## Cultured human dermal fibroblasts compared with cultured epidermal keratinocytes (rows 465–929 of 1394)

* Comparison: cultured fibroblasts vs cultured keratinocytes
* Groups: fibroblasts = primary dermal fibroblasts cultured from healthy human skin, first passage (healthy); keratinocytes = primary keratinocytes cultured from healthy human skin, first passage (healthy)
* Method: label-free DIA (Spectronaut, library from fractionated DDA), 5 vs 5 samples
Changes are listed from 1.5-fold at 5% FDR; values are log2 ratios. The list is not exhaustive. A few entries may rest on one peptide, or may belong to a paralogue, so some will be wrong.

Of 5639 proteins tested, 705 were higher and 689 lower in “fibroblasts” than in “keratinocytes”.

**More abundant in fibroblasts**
SPECC1 (Cytospin-B): +2.5; CUL7 (Cullin-7): +2.4; NRAS (GTPase NRas): +2.4; LAMA5 (Laminin subunit alpha-5): +2.4; PRMT7 (Protein arginine N-methyltransferase 7): +2.4; CHMP7 (Charged multivesicular body protein 7): +2.4; PRPS1 (Ribose-phosphate pyrophosphokinase 1): +2.4; LTN1 (E3 ubiquitin-protein ligase listerin): +2.4; AK1 (Adenylate kinase isoenzyme 1): +2.4; SH3BGRL (Adapter SH3BGRL): +2.4; AMPD2 (AMP deaminase 2): +2.4; APOB (Apolipoprotein B-100): +2.4; NEU1 (Sialidase-1): +2.4; TMSB4X (Thymosin beta-4): +2.4; VEZF1 (Vascular endothelial zinc finger 1): +2.4; UGDH (UDP-glucose 6-dehydrogenase): +2.3; COTL1 (Coactosin-like protein): +2.3; DRAP1 (Dr1-associated corepressor): +2.3; RND3 (Rho-related GTP-binding protein RhoE): +2.3; SERPINC1 (Antithrombin-III): +2.3; CALR (Calreticulin): +2.3; TGFB1I1 (Transforming growth factor beta-1-induced transcript 1 protein): +2.3; MCUB (Calcium uniporter regulatory subunit MCUb, mitochondrial): +2.3.
PGAM1 (Phosphoglycerate mutase 1): +2.3; PTGS1 (Prostaglandin G/H synthase 1): +2.3; RUFY2 (RUN and FYVE domain-containing protein 2): +2.3; EIF4E2 (Eukaryotic translation initiation factor 4E type 2): +2.3; CSTF2T (Cleavage stimulation factor subunit 2 tau variant): +2.3; AIMP1 (Aminoacyl tRNA synthase complex-interacting multifunctional protein 1): +2.3; MYDGF (Myeloid-derived growth factor): +2.3; UBL5 (Ubiquitin-like protein 5): +2.3; CNPY2 (Protein canopy homolog 2): +2.3; FOXK1 (Forkhead box protein K1): +2.3; PRCP (Lysosomal Pro-X carboxypeptidase): +2.2; DAP (Death-associated protein 1): +2.2; GRAMD1A (Protein Aster-A): +2.2; AXL (Tyrosine-protein kinase receptor UFO): +2.2; RBM3 (RNA-binding protein 3): +2.2; POFUT1 (GDP-fucose protein O-fucosyltransferase 1): +2.2; CD44 (CD44 antigen): +2.2; DNAJC15 (DnaJ homolog subfamily C member 15): +2.2; DNAJC17 (DnaJ homolog subfamily C member 17): +2.2; ZC3H7A (Zinc finger CCCH domain-containing protein 7A): +2.2; ARHGEF40 (Rho guanine nucleotide exchange factor 40): +2.2; A2M (Alpha-2-macroglobulin): +2.2; SPART (Spartin): +2.2.
ARAP1 (Arf-GAP with Rho-GAP domain, ANK repeat and PH domain-containing protein 1): +2.1; TCEAL3 (Transcription elongation factor A protein-like 3): +2.1; ZNF330 (Zinc finger protein 330): +2.1; PAPSS2 (Bifunctional 3'-phosphoadenosine 5'-phosphosulfate synthase 2): +2.1; ARHGAP17 (Rho GTPase-activating protein 17): +2.1; GOLPH3 (Golgi phosphoprotein 3): +2.1; LGALS3 (Galectin-3): +2.1; ITGA5 (Integrin alpha-5): +2.1; RAI14 (Ankycorbin): +2.1; SNX18 (Sorting nexin-18): +2.1; SH3BP4 (SH3 domain-binding protein 4): +2.1; TXNDC12 (Thioredoxin domain-containing protein 12): +2.1; SACS (Sacsin): +2.1; PRKAR1A (cAMP-dependent protein kinase type I-alpha regulatory subunit): +2.1; PHLDB1 (Pleckstrin homology-like domain family B member 1): +2.1; CD109 (CD109 antigen): +2.1; TWSG1 (Twisted gastrulation protein homolog 1): +2.1; TLN1 (Talin-1): +2.1; CD63 (CD63 antigen): +2.1; AHCYL1 (S-adenosylhomocysteine hydrolase-like protein 1): +2.1; NRG1 (Pro-neuregulin-1, membrane-bound isoform): +2.1; UBE2Z (Ubiquitin-conjugating enzyme E2 Z): +2.1; IMPACT (Protein IMPACT): +2.1.
RAB23 (Ras-related protein Rab-23): +2.1; STK16 (Serine/threonine-protein kinase 16): +2.0; NUDT1 (Oxidized purine nucleoside triphosphate hydrolase): +2.0; TERF2 (Telomeric repeat-binding factor 2): +2.0; PUDP (Pseudouridine-5'-phosphatase): +2.0; CNN3 (Calponin-3): +2.0; FHIP2A (FHF complex subunit HOOK interacting protein 2A): +2.0; ERAP2 (Endoplasmic reticulum aminopeptidase 2): +2.0; AIDA (Axin interactor, dorsalization-associated protein): +2.0; SCCPDH (Saccharopine dehydrogenase-like oxidoreductase): +2.0; ARHGEF15 (Rho guanine nucleotide exchange factor 15): +2.0; BRK1 (Protein BRICK1): +2.0; COL6A3 (Collagen alpha-3(VI) chain): +2.0; CADPS (Calcium-dependent secretion activator 1): +2.0; HECTD1 (E3 ubiquitin-protein ligase HECTD1): +2.0; ELMO2 (Engulfment and cell motility protein 2): +2.0; VAT1 (Synaptic vesicle membrane protein VAT-1 homolog): +2.0; SZRD1 (SUZ RNA-binding domain-containing): +2.0; HDGFL2 (Hepatoma-derived growth factor-related protein 2): +2.0; DYNLL1 (Dynein light chain 1, cytoplasmic): +2.0; HPCAL1 (Hippocalcin-like protein 1): +2.0; DIAPH1 (Protein diaphanous homolog 1): +2.0; FN3KRP (Ketosamine-3-kinase): +2.0.
NAGLU (Alpha-N-acetylglucosaminidase): +2.0; P4HB (Protein disulfide-isomerase): +1.9; AKT1 (RAC-alpha serine/threonine-protein kinase): +1.9; FKBP9 (Peptidyl-prolyl cis-trans isomerase FKBP9): +1.9; GPX4 (Phospholipid hydroperoxide glutathione peroxidase GPX4): +1.9; BRPF1 (Peregrin): +1.9; EDEM3 (ER degradation-enhancing alpha-mannosidase-like protein 3): +1.9; DUS2 (tRNA-dihydrouridine(20) synthase [NAD(P)+]-like): +1.9; AKT2 (RAC-beta serine/threonine-protein kinase): +1.9; GABARAP (Gamma-aminobutyric acid receptor-associated protein): +1.9; GFPT2 (Glutamine--fructose-6-phosphate aminotransferase [isomerizing] 2): +1.9; ARF4 (ADP-ribosylation factor 4): +1.9; DPP7 (Dipeptidyl peptidase 2): +1.9; LOC400499 (Vitellogenin domain-containing protein): +1.9; GPX8 (Probable glutathione peroxidase 8): +1.9; MTFR1L (Mitochondrial fission regulator 1-like): +1.9; FHIP2B (FHF complex subunit HOOK-interacting protein 2B): +1.9; FAM114A1 (Protein NOXP20): +1.9; TRAFD1 (TRAF-type zinc finger domain-containing protein 1): +1.9; SEPTIN11 (Septin-11): +1.9; PRRC2B (Protein PRRC2B): +1.9; RAB3A (Ras-related protein Rab-3A): +1.9; RETREG2 (Reticulophagy regulator 2): +1.9.
CALU (Calumenin): +1.9; LRRC8B (Volume-regulated anion channel subunit LRRC8B): +1.9; MGLL (Monoglyceride lipase): +1.9; CRLF3 (Cytokine receptor-like factor 3): +1.9; MYCBP2 (E3 ubiquitin-protein ligase MYCBP2): +1.9; H6PD (GDH/6PGL endoplasmic bifunctional protein): +1.9; METTL21A (Protein N-lysine methyltransferase METTL21A): +1.9; UBE2T (Ubiquitin-conjugating enzyme E2 T): +1.8; ALCAM (CD166 antigen): +1.8; PDXDC1 (Pyridoxal-dependent decarboxylase domain-containing protein 1): +1.8; KCTD10 (BTB/POZ domain-containing adapter for CUL3-mediated RhoA degradation protein 3): +1.8; SDF2 (Stromal cell-derived factor 2): +1.8; PROS1 (Vitamin K-dependent protein S): +1.8; TXNDC5 (Thioredoxin domain-containing protein 5): +1.8; ILK (Scaffold protein ILK): +1.8; ACAA2 (3-ketoacyl-CoA thiolase, mitochondrial): +1.8; UCHL1 (Ubiquitin carboxyl-terminal hydrolase isozyme L1): +1.8; SCRN1 (Secernin-1): +1.8; ABRAXAS2 (BRISC complex subunit Abraxas 2): +1.8; SMS (Spermine synthase): +1.8; NAB2 (NGFI-A-binding protein 2): +1.8; IP6K1 (Inositol hexakisphosphate kinase 1): +1.8; TCIRG1 (V-type proton ATPase 116 kDa subunit a 3): +1.8.
SCYL1 (N-terminal kinase-like protein): +1.8; STK3 (Serine/threonine-protein kinase 3): +1.8; HNRNPC (Heterogeneous nuclear ribonucleoproteins C1/C2): +1.8; HDAC7 (Histone deacetylase 7): +1.8; FKBP2 (Peptidyl-prolyl cis-trans isomerase FKBP2): +1.8; CLIC1 (Chloride intracellular channel protein 1): +1.8; PFAS (Phosphoribosylformylglycinamidine synthase): +1.8; TUBB3 (Tubulin beta-3 chain): +1.8; GOPC (Golgi-associated PDZ and coiled-coil motif-containing protein): +1.7; STUB1 (E3 ubiquitin-protein ligase CHIP): +1.7; CD276 (CD276 antigen): +1.7; SMAD4 (Mothers against decapentaplegic homolog 4): +1.7; CASC3 (Protein CASC3): +1.7; FTO (Alpha-ketoglutarate-dependent dioxygenase FTO): +1.7; PPP6R3 (Serine/threonine-protein phosphatase 6 regulatory subunit 3): +1.7; NOB1 (RNA-binding protein NOB1): +1.7; CEP97 (Centrosomal protein of 97 kDa): +1.7; NUDT16 (U8 snoRNA-decapping enzyme): +1.7; TIMP1 (Metalloproteinase inhibitor 1): +1.7; DCUN1D3 (DCN1-like protein 3): +1.7; RPS26 (Small ribosomal subunit protein eS26): +1.7; DRG2 (Developmentally-regulated GTP-binding protein 2): +1.7; SMAP2 (Stromal membrane-associated protein 2): +1.7.
PIN1 (Peptidyl-prolyl cis-trans isomerase NIMA-interacting 1): +1.7; PRKCSH (Glucosidase 2 subunit beta): +1.7; NFIC (Nuclear factor 1 C-type): +1.7; EPS8L1 (Epidermal growth factor receptor kinase substrate 8-like protein 1): +1.7; FKBP11 (Peptidyl-prolyl cis-trans isomerase FKBP11): +1.7; AK6 (Adenylate kinase isoenzyme 6): +1.7; SNX4 (Sorting nexin-4): +1.7; RPS27 (Small ribosomal subunit protein eS27): +1.7; MFHAS1 (Malignant fibrous histiocytoma-amplified sequence 1): +1.7; EIF4E (Eukaryotic translation initiation factor 4E): +1.7; TPM1 (Tropomyosin alpha-1 chain): +1.7; PLIN3 (Perilipin-3): +1.7; RNASEH2B (Ribonuclease H2 subunit B): +1.7; PIP5K1A (Phosphatidylinositol 4-phosphate 5-kinase type-1 alpha): +1.6; CMPK1 (UMP-CMP kinase): +1.6; FRMD6 (FERM domain-containing protein 6): +1.6; TPT1 (Translationally-controlled tumor protein): +1.6; RNF181 (E3 ubiquitin-protein ligase RNF181): +1.6; SNX3 (Sorting nexin-3): +1.6; DNAJA4 (DnaJ homolog subfamily A member 4): +1.6.

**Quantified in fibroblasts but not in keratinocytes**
COLEC12 (Collectin-12): 5/5 replicates; PTX3 (Pentraxin-related protein PTX3): 4/5 replicates; CHST14 (Carbohydrate sulfotransferase 14): 5/5 replicates; TIMP2 (Metalloproteinase inhibitor 2): 5/5 replicates; CDH2 (Cadherin-2): 4/5 replicates; HGFAC (Hepatocyte growth factor activator serine protease): 4/5 replicates; PAIP2B (Polyadenylate-binding protein-interacting protein 2B): 4/5 replicates; IL17RA (Interleukin-17 receptor A): 5/5 replicates.
DCN (Decorin): 4/5 replicates; CNTNAP1 (Contactin-associated protein 1): 5/5 replicates; IFI30 (Gamma-interferon-inducible lysosomal thiol reductase): 4/5 replicates; PRKG1 (cGMP-dependent protein kinase 1): 5/5 replicates; PCDH18 (Protocadherin-18): 5/5 replicates; PSD3 (PH and SEC7 domain-containing protein 3): 5/5 replicates; HACE1 (E3 ubiquitin-protein ligase HACE1): 4/5 replicates; CACNA2D1 (Voltage-dependent calcium channel subunit alpha-2/delta-1): 5/5 replicates.
TMEM161A (Transmembrane protein 161A): 4/5 replicates; MRAS (Ras-related protein M-Ras): 5/5 replicates; CPTP (Ceramide-1-phosphate transfer protein): 4/5 replicates; PDGFRA (Platelet-derived growth factor receptor alpha): 5/5 replicates; CYLD (Ubiquitin carboxyl-terminal hydrolase CYLD): 5/5 replicates; PTAR1 (Protein prenyltransferase alpha subunit repeat-containing protein 1): 5/5 replicates; FEZ2 (Fasciculation and elongation protein zeta-2): 5/5 replicates; LAYN (Layilin): 4/5 replicates.
DHFR (Dihydrofolate reductase): 5/5 replicates; PSMB10 (Proteasome subunit beta type-10): 4/5 replicates; LOXL4 (Lysyl oxidase homolog 4): 4/5 replicates; CCDC80 (Coiled-coil domain-containing protein 80): 5/5 replicates; UBA7 (Ubiquitin-like modifier-activating enzyme 7): 5/5 replicates; APBB1IP (Amyloid beta A4 precursor protein-binding family B member 1-interacting protein): 4/5 replicates; PDCD1LG2 (Programmed cell death 1 ligand 2): 5/5 replicates; CELF2 (CUGBP Elav-like family member 2): 4/5 replicates.
TRIM2 (Tripartite motif-containing protein 2): 4/5 replicates; PIP5K1C (Phosphatidylinositol 4-phosphate 5-kinase type-1 gamma): 5/5 replicates; PBLD (Phenazine biosynthesis-like domain-containing protein): 4/5 replicates; HOXC8 (Homeobox protein Hox-C8): 4/5 replicates; JAM3 (Junctional adhesion molecule C): 5/5 replicates.

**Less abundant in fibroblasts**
SFT2D2 (Vesicle transport protein SFT2B): -2.3; ACSL3 (Fatty acid CoA ligase Acsl3): -2.3; LRRC8E (Volume-regulated anion channel subunit LRRC8E): -2.3; SLMAP (Sarcolemmal membrane-associated protein): -2.3; DUSP11 (RNA/RNP complex-1-interacting phosphatase): -2.3; ALDH3A2 (Aldehyde dehydrogenase family 3 member A2): -2.3; RRM2 (Ribonucleoside-diphosphate reductase subunit M2): -2.3; NPC2 (NPC intracellular cholesterol transporter 2): -2.3; TOP1 (DNA topoisomerase 1): -2.3; TGFBR2 (TGF-beta receptor type-2): -2.3; FLNB (Filamin-B): -2.2; NOLC1 (Nucleolar and coiled-body phosphoprotein 1): -2.2; FAM210A (Protein FAM210A): -2.2; AOX1 (Aldehyde oxidase): -2.2; PIR (Pirin): -2.2; PYGL (Glycogen phosphorylase, liver form): -2.2; SBSN (Suprabasin): -2.2.
SLC39A10 (Zinc transporter ZIP10): -2.2; CTNNA1 (Catenin alpha-1): -2.2; U2AF1 (Splicing factor U2AF 35 kDa subunit): -2.2; STK26 (Serine/threonine-protein kinase 26): -2.2; PTDSS2 (Phosphatidylserine synthase 2): -2.2; AHNAK (Neuroblast differentiation-associated protein AHNAK): -2.2; MRPS15 (Small ribosomal subunit protein uS15m): -2.1; MT-ATP8 (ATP synthase F(0) complex subunit 8): -2.1; CPS1 (Carbamoyl-phosphate synthase [ammonia], mitochondrial): -2.1; SDHA (Succinate dehydrogenase [ubiquinone] flavoprotein subunit, mitochondrial): -2.1; FMNL3 (Formin-like protein 3): -2.1; POTEI (POTE ankyrin domain family member I): -2.1; MIF4GD (MIF4G domain-containing protein): -2.1; CNN1 (Calponin-1): -2.1; ITPR1 (Inositol 1,4,5-trisphosphate-gated calcium channel ITPR1): -2.1; VWA5A (von Willebrand factor A domain-containing protein 5A): -2.1; NUDC (Nuclear migration protein nudC): -2.1.
DGKA (Diacylglycerol kinase alpha): -2.1; VDAC2 (Non-selective voltage-gated ion channel VDAC2): -2.1; PAWR (PRKC apoptosis WT1 regulator protein): -2.1; GRPEL1 (GrpE protein homolog 1, mitochondrial): -2.1; PPP1R13L (RelA-associated inhibitor): -2.1; HSPA6 (Heat shock 70 kDa protein 6): -2.1; MYO6 (Unconventional myosin-VI): -2.1; PTPN1 (Tyrosine-protein phosphatase non-receptor type 1): -2.0; SSBP1 (Single-stranded DNA-binding protein, mitochondrial): -2.0; H1-4 (Histone H1.4): -2.0; CAST (Calpastatin): -2.0; ACOT13 (Acyl-coenzyme A thioesterase 13): -2.0; TOM1L1 (TOM1-like protein 1): -2.0; NECTIN1 (Nectin-1): -2.0; NDRG1 (Protein NDRG1): -2.0; EPHA2 (Ephrin type-A receptor 2): -2.0; MACF1 (Microtubule actin crosslinking factor 1): -2.0.
ANKZF1 (tRNA endonuclease ANKZF1): -2.0; TUFM (Elongation factor Tu, mitochondrial): -2.0; CCDC88A (Girdin): -2.0; PPOX (Protoporphyrinogen oxidase): -2.0; ALB (Albumin): -2.0; SLC20A2 (Sodium-dependent phosphate transporter 2): -1.9; ANK1 (Ankyrin-1): -1.9; CENPC (Centromere protein C): -1.9; IGF2BP2 (Insulin-like growth factor 2 mRNA-binding protein 2): -1.9; ANXA2 (Annexin A2): -1.9; ITGA2 (Integrin alpha-2): -1.9; MANBAL (Protein MANBAL): -1.9; MVD (Diphosphomevalonate decarboxylase): -1.9; MICOS10 (MICOS complex subunit MIC10): -1.9; SLC27A4 (Long-chain fatty acid transport protein 4): -1.9; ATP1A1 (Sodium/potassium-transporting ATPase subunit alpha-1): -1.9; DTD1 (D-aminoacyl-tRNA deacylase 1): -1.9.
ZNF346 (Zinc finger protein 346): -1.9; FCF1 (rRNA-processing protein FCF1 homolog): -1.9; PACSIN3 (Protein kinase C and casein kinase substrate in neurons protein 3): -1.9; RAB33B (Ras-related protein Rab-33B): -1.9; KMT2C (Histone-lysine N-methyltransferase 2C): -1.8; ADH5 (Alcohol dehydrogenase class-3): -1.8; RAB3D (Ras-related protein Rab-3D): -1.8; TES (Testin): -1.8; HSP90AA1 (Heat shock protein HSP 90-alpha): -1.8; COL7A1 (Collagen alpha-1(VII) chain): -1.8; IARS2 (Isoleucine--tRNA ligase, mitochondrial): -1.8; WRNIP1 (ATPase WRNIP1): -1.8; RASA2 (Ras GTPase-activating protein 2): -1.8; ACIN1 (Apoptotic chromatin condensation inducer 1): -1.8; LRRFIP1 (Leucine-rich repeat flightless-interacting protein 1): -1.8; AK2 (Adenylate kinase 2, mitochondrial): -1.8; COX17 (Cytochrome c oxidase copper chaperone): -1.8.
JUNB (Transcription factor JunB): -1.8; PLEC (Plectin): -1.8; TAF15 (TATA-binding protein-associated factor 2N): -1.8; CDCP1 (CUB domain-containing protein 1): -1.8; VCP (Transitional endoplasmic reticulum ATPase): -1.8; IMMT (MICOS complex subunit MIC60): -1.8; BCAP31 (B-cell receptor-associated protein 31): -1.8; RAB7A (Ras-related protein Rab-7a): -1.8; NDUFA3 (NADH dehydrogenase [ubiquinone] 1 alpha subcomplex subunit 3): -1.8; NDUFV3 (NADH dehydrogenase [ubiquinone] flavoprotein 3, mitochondrial): -1.8; PCK2 (Phosphoenolpyruvate carboxykinase [GTP], mitochondrial): -1.8; EXOSC1 (Exosome complex component CSL4): -1.8; EWSR1 (RNA-binding protein EWS): -1.7; ETHE1 (Persulfide dioxygenase ETHE1, mitochondrial): -1.7; S100A16 (Protein S100-A16): -1.7; ATP5F1D (ATP synthase F(1) complex subunit delta, mitochondrial): -1.7; RDH13 (Retinol dehydrogenase 13): -1.7.
CEBPB (CCAAT/enhancer-binding protein beta): -1.7; ITPR2 (Inositol 1,4,5-trisphosphate-gated calcium channel ITPR2): -1.7; AIFM1 (Apoptosis-inducing factor 1, mitochondrial): -1.7; FKBP5 (Peptidyl-prolyl cis-trans isomerase FKBP5): -1.7; SUCLA2 (Succinate--CoA ligase [ADP-forming] subunit beta, mitochondrial): -1.7; TJP2 (Tight junction protein 2): -1.7; POLR3C (DNA-directed RNA polymerase III subunit RPC3): -1.7; NDEL1 (Nuclear distribution protein nudE-like 1): -1.7; MRPS5 (Small ribosomal subunit protein uS5m): -1.7; ATP5MK (ATP synthase F(0) complex subunit k, mitochondrial): -1.7; MCU (Calcium uniporter protein, mitochondrial): -1.7; OXCT1 (Succinyl-CoA:3-ketoacid coenzyme A transferase 1, mitochondrial): -1.7; H1-5 (Histone H1.5): -1.7; SLC9A1 (Sodium/hydrogen exchanger 1): -1.7; UBA52 (Ubiquitin-ribosomal protein eL40 fusion protein): -1.7; TP53I11 (Tumor protein p53-inducible protein 11): -1.7; MRPL23 (Large ribosomal subunit protein uL23m): -1.7.
BASP1 (Brain acid soluble protein 1): -1.7; PPP1R18 (Phostensin): -1.7; HNRNPM (Heterogeneous nuclear ribonucleoprotein M): -1.7; LRRC8A (Volume-regulated anion channel subunit LRRC8A): -1.7; SEPTIN5 (Septin): -1.7; MANBA (Beta-mannosidase): -1.7; CPSF7 (Cleavage and polyadenylation specificity factor subunit 7): -1.7; TANC1 (Protein TANC1): -1.7; MMAB (Corrinoid adenosyltransferase MMAB): -1.7; SQLE (Squalene monooxygenase): -1.7; EGFR (Epidermal growth factor receptor): -1.6; CAP1 (Adenylyl cyclase-associated protein 1): -1.6; MYO5A (Unconventional myosin-Va): -1.6; GHITM (Growth hormone-inducible transmembrane protein): -1.6; IMP3 (U3 small nucleolar ribonucleoprotein protein IMP3): -1.6; TOMM22 (Mitochondrial import receptor subunit TOM22 homolog): -1.6; LSM6 (U6 snRNA-associated Sm-like protein LSm6): -1.6.
NDUFAF2 (NADH dehydrogenase [ubiquinone] 1 alpha subcomplex assembly factor 2): -1.6; DIP2A (Disco-interacting protein 2 homolog A): -1.6; TFAM (Transcription factor A, mitochondrial): -1.6; PKP4 (Plakophilin-4): -1.6; DAP3 (Small ribosomal subunit protein mS29): -1.6; ATP1B1 (Sodium/potassium-transporting ATPase subunit beta-1): -1.6; MRPS21 (Small ribosomal subunit protein bS21m): -1.6; ANXA7 (Annexin A7): -1.6; SLC2A1 (Solute carrier family 2, facilitated glucose transporter member 1): -1.6; APTX (Aprataxin): -1.6; PI4K2A (Phosphatidylinositol 4-kinase type 2-alpha): -1.6; SCD5 (Stearoyl-CoA desaturase 5): -1.6; CORO1A (Coronin-1A): -1.6; VWA8 (von Willebrand factor A domain-containing protein 8): -1.6; EXD2 (Exonuclease 3'-5' domain-containing protein 2): -1.6; LSM2 (U6 snRNA-associated Sm-like protein LSm2): -1.6; SLC25A13 (Electrogenic aspartate/glutamate antiporter SLC25A13, mitochondrial): -1.6.
MFSD10 (Major facilitator superfamily domain-containing protein 10): -1.6; LPCAT2 (Lysophosphatidylcholine acyltransferase 2): -1.6; STMN2 (Stathmin-2): -1.6; MMUT (Methylmalonyl-CoA mutase, mitochondrial): -1.6; STK11IP (Serine/threonine-protein kinase 11-interacting protein): -1.6; ISOC1 (Isochorismatase domain-containing protein 1): -1.6; RHOB (Rho-related GTP-binding protein RhoB): -1.6; SENP3 (Sentrin-specific protease 3): -1.6; CDKN2AIPNL (CDKN2AIP N-terminal-like protein): -1.6; HSD17B12 (Very-long-chain 3-oxoacyl-CoA reductase): -1.6; GORASP2 (Golgi reassembly-stacking protein 2): -1.5; CES2 (Cocaine esterase): -1.5; CD47 (Leukocyte surface antigen CD47): -1.5; NUBPL (Iron-sulfur cluster transfer protein NUBPL): -1.5; ACO2 (Aconitate hydratase, mitochondrial): -1.5; H2BC20P/H2BC19P (Putative histone H2B type 2-C): -1.5; BCL2L1 (Bcl-2-like protein 1): -1.5.
YARS2 (Tyrosine--tRNA ligase, mitochondrial): -1.5; CTNNA2 (Catenin alpha-2): -1.5; CTNND1 (Catenin delta-1): -1.5; YWHAB (14-3-3 protein beta/alpha): -1.5; CD46 (Membrane cofactor protein): -1.5; CNIH4 (Protein cornichon homolog 4): -1.5; ITGA3 (Integrin alpha-3): -1.5; CHTF18 (Chromosome transmission fidelity protein 18 homolog): -1.5; MRPS33 (Small ribosomal subunit protein mS33): -1.5; TRMT5 (tRNA (guanine(37)-N(1))-methyltransferase): -1.5.

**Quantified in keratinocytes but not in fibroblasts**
SMURF1 (E3 ubiquitin-protein ligase SMURF1): 5/5 replicates; MISP (Mitotic interactor and substrate of PLK1): 5/5 replicates; LSR (Lipolysis-stimulated lipoprotein receptor): 5/5 replicates; CCDC127 (Coiled-coil domain-containing protein 127): 4/5 replicates; FLRT3 (Leucine-rich repeat transmembrane protein FLRT3): 4/5 replicates; DSC2 (Desmocollin-2): 4/5 replicates; LGALSL (Galectin-related protein): 4/5 replicates; TMCC3 (Transmembrane and coiled-coil domain protein 3): 4/5 replicates; CDSN (Corneodesmosin): 4/5 replicates; CLCA2 (Calcium-activated chloride channel regulator 2): 5/5 replicates.
AFAP1L2 (Actin filament-associated protein 1-like 2): 5/5 replicates; INTS6L (Integrator complex subunit 6-like): 4/5 replicates; LRATD2 (Protein LRATD2): 5/5 replicates; PRSS8 (Prostasin): 5/5 replicates; SCEL (Sciellin): 5/5 replicates; CCDC88B (Coiled-coil domain-containing protein 88B): 4/5 replicates; PLEKHG3 (Pleckstrin homology domain-containing family G member 3): 5/5 replicates; SDR16C5 (Epidermal retinol dehydrogenase 2): 4/5 replicates; DUOX1 (Dual oxidase 1): 4/5 replicates; PLCH2 (1-phosphatidylinositol 4,5-bisphosphate phosphodiesterase eta-2): 5/5 replicates.
POU2F1 (POU domain, class 2, transcription factor 1): 5/5 replicates; HPSE (Heparanase): 4/5 replicates; PNPLA4 (Patatin-like phospholipase domain-containing protein 4): 5/5 replicates; NHSL1 (NHS-like protein 1): 5/5 replicates; DUSP14 (Dual specificity protein phosphatase 14): 5/5 replicates; DMKN (Dermokine): 4/5 replicates; CYP27B1 (25-hydroxyvitamin D-1 alpha hydroxylase, mitochondrial): 4/5 replicates; RHOD (Rho-related GTP-binding protein RhoD): 5/5 replicates; RAB27B (Ras-related protein Rab-27B): 4/5 replicates; ARHGEF28 (Rho guanine nucleotide exchange factor 28): 5/5 replicates.
CFI (Complement factor I): 4/5 replicates; CHMP4C (Charged multivesicular body protein 4c): 4/5 replicates; SLC6A11 (Sodium- and chloride-dependent GABA transporter 3): 4/5 replicates; SPTLC3 (Serine palmitoyltransferase 3): 4/5 replicates; TCHH (Trichohyalin): 4/5 replicates; IL18 (Interleukin-18): 4/5 replicates; STAP2 (Signal-transducing adaptor protein 2): 5/5 replicates; ECHDC3 (Enoyl-CoA hydratase domain-containing protein 3, mitochondrial): 4/5 replicates; IGSF3 (Immunoglobulin superfamily member 3): 5/5 replicates; PLEKHA1 (Pleckstrin homology domain-containing family A member 1): 5/5 replicates.
CBR4 (3-oxoacyl-[acyl-carrier-protein] reductase): 4/5 replicates; RHBDF2 (Inactive rhomboid protein 2): 4/5 replicates; CAPNS2 (Calpain small subunit 2): 4/5 replicates; KIZ (Centrosomal protein kizuna): 5/5 replicates; CARMIL1 (F-actin-uncapping protein LRRC16A): 5/5 replicates; TINAGL1 (Tubulointerstitial nephritis antigen-like): 4/5 replicates; KNL1 (Outer kinetochore KNL1 complex subunit KNL1): 4/5 replicates; TPD52L1 (Tumor protein D53): 5/5 replicates; FGD4 (FYVE, RhoGEF and PH domain-containing protein 4): 5/5 replicates; MAST4 (Microtubule-associated serine/threonine-protein kinase 4): 5/5 replicates.
TNFRSF10A (Tumor necrosis factor receptor superfamily member 10A): 4/5 replicates; LEPROTL1 (Leptin receptor overlapping transcript-like 1): 4/5 replicates; KRT12 (Keratin, type I cytoskeletal 12): 4/5 replicates; STX3 (Syntaxin-3): 4/5 replicates; EYA3 (Protein phosphatase EYA3): 4/5 replicates; FST (Follistatin): 5/5 replicates; ERBB2 (Receptor tyrosine-protein kinase erbB-2): 4/5 replicates; KIAA1671 (Uncharacterized protein KIAA1671): 5/5 replicates; CAMSAP3 (Calmodulin-regulated spectrin-associated protein 3): 5/5 replicates; CLK1 (Dual specificity protein kinase CLK1): 4/5 replicates.
MBP (Myelin basic protein): 4/5 replicates; RBBP8 (DNA endonuclease RBBP8): 4/5 replicates; ARHGAP25 (Rho GTPase-activating protein 25): 4/5 replicates; RREB1 (Ras-responsive element-binding protein 1): 4/5 replicates; RFX5 (DNA-binding protein RFX5): 4/5 replicates; LCE2B/LCE2C (Late cornified envelope protein 2B): 4/5 replicates; FLG (Filaggrin): 4/5 replicates.